**Fatty acids, bile acids and xenobiotics in blood plasma of lean db/m control mice during the light phase**

EDTA plasma from 10-month-old male db/m mice, the lean controls for the db/db leptin-receptor-deficient diabetes model, was collected at ZT5, during the rest phase. The mice were fed standard chow. Anionic metabolites were profiled by untargeted reversed-phase UPLC-MS/MS in negative ion mode.

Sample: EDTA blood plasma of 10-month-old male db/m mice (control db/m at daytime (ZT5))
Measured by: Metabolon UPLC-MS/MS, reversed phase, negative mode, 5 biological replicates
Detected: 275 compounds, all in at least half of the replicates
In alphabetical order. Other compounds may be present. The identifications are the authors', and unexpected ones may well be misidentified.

1,2,3-Benzenetriol sulfate; 1,5-Anhydroglucitol; 1-Methylhistidine; 12,13-DiHOME; 12-HEPE; 12-HETE; 12-HHTrE; 13-HODE or 9-HODE; 13-Methylmyristic acid; 14-HDoHE or 17-HDoHE; 15-Methylpalmitic acid; 16-Hydroxypalmitic acid; 17-Methylstearic acid; 2'-Deoxyuridine; 2'-O-Methyluridine; 2-(4-Hydroxyphenyl)propionic acid.
2-Aminoadipic acid; 2-Aminooctanoic acid; 2-Aminophenol sulfate; 2-Furoylglycine; 2-Hydroxy-3-methylvaleric acid; 2-Hydroxydecanoic acid; 2-Hydroxyisocaproic acid; 2-Hydroxyisovaleric acid; 2-Hydroxyoctanoic acid; 2-Hydroxypalmitic acid; 2-Hydroxystearic acid; 2-Methylbutyrylglycine; 2-Methylcitric acid or Homocitric acid; 3,4-Methylene heptanoylglycine; 3-(3-Hydroxyphenyl)propionic acid; 3-(3-Hydroxyphenyl)propionic acid sulfate.
3-(4-Hydroxyphenyl)lactic acid; 3-(4-Hydroxyphenyl)propionic acid; 3-Acetylphenol sulfate; 3-Carboxy-4-methyl-5-pentyl-2-furanpropionic acid; 3-Hydroxy-2-ethylpropionic acid; 3-Hydroxybutyrylglycine; 3-Hydroxydecanoic acid; 3-Hydroxydodecanoic acid; 3-Hydroxyhexadecanoic acid; 3-Hydroxyhexanoic acid; 3-Hydroxyisovaleric acid; 3-Hydroxyoctanoic acid; 3-Hydroxypropylmercapturic acid; 3-Hydroxypyridine sulfate; 3-Hydroxysebacic acid; 3-Hydroxystearic acid.
3-Hydroxytetradecanoic acid; 3-Methoxycatechol sulfate; 3-Methyl-2-oxopentanoic acid; 3-Methylcatechol sulfate; 3-Methylhistidine; 3-Phenylpropanoic acid; 3-Phosphoglyceric acid; 4-Acetylphenol sulfate; 4-Ethylphenol glucuronide; 4-Ethylphenyl sulfate; 4-Hydroxybenzaldehyde; 4-Hydroxybenzoic acid; 4-Hydroxycinnamic acid; 4-Hydroxycinnamic acid sulfate; 4-Hydroxyhippuric acid; 4-Hydroxyphenylacetic acid.
4-Hydroxyphenylacetic acid sulfate; 4-Hydroxyphenylpyruvic acid; 4-Methoxyphenol sulfate; 4-Methyl-2-oxopentanoic acid; 4-Methylcatechol sulfate; 4-Pyridoxic acid; 4-Vinylguaiacol sulfate; 4-Vinylphenol sulfate; 5,6-Dihydrouridine; 5-Hydroxyhexanoic acid; 5-Hydroxyindoleacetic acid; 5-Methyluridine; 6-Hydroxyindole sulfate; 6-Oxopiperidine-2-carboxylic acid; 7-Ketodeoxycholic acid; 7alpha-Hydroxy-3-oxo-4-cholestenoic acid.
9,10-DiHOME; Aconitic acid; Adenosine; Arachidonic acid; Azelaic acid; Benzoic acid; beta-Muricholic acid; Biopterin; Butyrylglycine; C-Glycosyltryptophan; Catechol sulfate; Cholic acid; Cinnamic acid; Cinnamoylglycine; Citric acid; Corticosterone.
Daidzein; Daidzein glucuronide; Daidzein sulfate; Deoxycholic acid; DHA; Dihydroferulic acid; Dihydrouracil; Dodecanedioic acid; Eicosanedioic acid; EPA; Equol glucuronide; Equol sulfate; Ethyl glucuronide; FA 10:0; FA 12:0; FA 12:1.
FA 12:1;DC; FA 12:2; FA 14:1; FA 16:1;DC; FA 16:2; FA 16:3; FA 17:0; FA 17:1; FA 18:3; FA 19:1; FA 20:0; FA 20:1; FA 20:2; FA 20:3; FA 22:1; FA 22:2.
FA 22:3; FA 22:4; FA 22:5; FA 24:6; FA 6:0; FA 7:0; FA 8:0; FAD; Ferulic acid; Ferulic acid 4-sulfate; Genistein; Genistein glucuronide; Genistein sulfate; Glycerol; Guaiacol sulfate; Hexadecanedioic acid.
Hexanoylglycine; Hippuric acid; Histidine; Hydroquinone sulfate; Imidazolelactic acid; Indole-3-carboxylic acid; Indoleacetic acid; Indoleacetylglycine; Indoleacrylic acid; Indoxyl glucuronide; Indoxyl sulfate; Inosine; Isobutyrylglycine; Isocaproylglycine; Isovaleric acid; Isovalerylglycine.
Kynurenic acid; Linoleic acid; Linoleoyl ethanolamide; LPC 16:0; LPC 16:1; LPE 18:0; LPG 16:0; LPG 18:1; LPG 18:2; LPI 16:0; LPI 18:0; LPI 18:1; LPI 18:2; LPI 20:4; LPS 18:2; Malic acid.
Mead acid; Methyl 4-hydroxybenzoate sulfate; Methyl glucopyranoside; Methylparaben; MG 16:1; MG 18:1; MG 18:2; MG 18:3; MG 20:2; MG 20:3; MG 20:4; Myristic acid; N-Acetyl-2-aminooctanoic acid; N-Acetyl-beta-alanine; N-Acetylcarnosine; N-Acetylcitrulline.
N-Acetylhistidine; N-Acetylisoleucine; N-Acetylkynurenine; N-Acetylleucine; N-Acetylmethionine; N-Acetylmethionine sulfoxide; N-Acetylphenylalanine; N-Acetylpyrraline; N-Acetyltaurine; N-Acetylthreonine; N-Acetyltryptophan; N-Acetyltyrosine; N-Acetylvaline; N-delta-Acetylornithine; N-Formylmethionine; N-Formylphenylalanine.
N-Linoleoyltaurine; N-Octanoylglycine; N-Oleoyltaurine; N-Palmitoyltaurine; N-Stearoyltaurine; N1-Methyl-2-pyridone-5-carboxamide; N2,N5-Diacetylornithine; N2,N6-Diacetyllysine; N6-Carbamoylthreonyladenosine; N6-Succinyladenosine; Nonadecanoic acid; o-Cresol sulfate; O-Sulfotyrosine; Octadecadienedioic acid; Octadecanedioic acid; Octadecenedioic acid.
Oleic acid or Vaccenic acid; Ophthalmic acid; Oxalic acid; p-Cresol glucuronide; p-Cresol sulfate; Palmitic acid; Palmitoleic acid; Pantothenic acid; Pentadecanoic acid; Phenol glucuronide; Phenol sulfate; Phenylacetic acid; Phenyllactic acid; Phenylpropionylglycine; Phenylpyruvic acid; Phosphocreatine.
Phosphoenolpyruvic acid; Propionylglycine; Propylparaben; Pseudouridine; Pyroglutamic acid; Pyrraline; Riboflavin; S-Adenosylhomocysteine; S-Methylcysteine; S-Methylglutathione; Sebacic acid; Sedoheptulose 7-phosphate; Stearic acid; Stearidonic acid; Suberic acid; Sulfate.
Tartronic acid; Taurochenodeoxycholic acid; Taurocholic acid; Taurodeoxycholic acid; Taurohyodeoxycholic acid; Tauromuricholic acid; Tauroursodeoxycholic acid; Tetradecanedioic acid; Thymidine; Thymine; Thyroxine; trans-2-Hexenoylglycine; Undecanedioic acid; Uric acid; Uridine; Ursodeoxycholic acid.
Xanthine; Xanthosine; Xanthurenic acid.

Free and hydroxylated fatty acids, dicarboxylic acids and taurine-conjugated bile acids are detected, including the mouse-specific muricholic acids. The soy isoflavones daidzein and genistein and their conjugates come from the chow, and equol glucuronide and sulfate derive from gut-bacterial conversion of daidzein. Microbial aromatic metabolites such as p-cresol sulfate, indoxyl sulfate and hippuric acid are also present.